**Arabidopsis thaliana TOL3 (TOM1-like protein 3)**

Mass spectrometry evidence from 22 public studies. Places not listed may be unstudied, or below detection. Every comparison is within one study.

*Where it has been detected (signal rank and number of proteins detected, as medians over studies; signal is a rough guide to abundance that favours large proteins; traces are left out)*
root [rank 1800 of 6100 (4 studies, 1400 to 3500)]
leaf epidermis (Arabidopsis thaliana with Fusarium graminearum) [rank 1400 of 3600 (1 study)]
leaf epidermis [rank 1500 of 3700 (1 study)]
whole plant [rank 2000 of 4900 (3 studies, 1400 to 2500)]
mature pollen [rank 2100 of 3700 (1 study)]
seedling [rank 2800 of 5400 (9 studies, middle half 2500 to 3000)]
shoot [rank 3200 of 6100 (2 studies, 2500 to 3900)]
seed [rank 3800 of 7800 (1 study)]

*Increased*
imbibed (48 h) vs after-ripened seeds, monosomal fraction, in seeds of Arabidopsis thaliana accession Cvi-0: 2.7× (n=3)
Cvi-0 vs Col-0, imbibed seeds, monosomal fraction, in seeds of Arabidopsis thaliana accession Cvi-0 vs seeds of Arabidopsis thaliana accession Col-0: 2× (n=3)
Cvi-0 vs Col-0, imbibed seeds, polysomal fraction, in seeds of Arabidopsis thaliana accession Cvi-0 vs seeds of Arabidopsis thaliana accession Col-0: 4.2× (n=3)

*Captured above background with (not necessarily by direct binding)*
CASP1-TurboID vs cytosolic TurboID, in streptavidin pull-downs from roots of Arabidopsis thaliana seedlings fed biotin: quantified only in CASP1-TurboID (n=3)
BIN2-YFP-TurboID vs YFP-YFP-TurboID proximity labeling, in transgenic Arabidopsis thaliana seedlings expressing TurboID fusions, grown 16 days on 14N or 15N medium: 15× (n=2)